Gallus gallus NADB-LER3 (NADB-LER3)

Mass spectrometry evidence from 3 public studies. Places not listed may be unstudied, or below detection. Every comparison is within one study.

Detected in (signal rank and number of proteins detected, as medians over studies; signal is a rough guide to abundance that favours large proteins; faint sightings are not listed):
• liver: no. 460 of 1200 (1 study)
• bursa of Fabricius (Gallus gallus with Reticuloendotheliosis virus): no. 1400 of 5600 (1 study)

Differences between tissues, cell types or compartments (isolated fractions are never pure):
• migrasomes (collagen) vs cell body [Gallus gallus embryo cells]: 1.7-fold higher (n=3)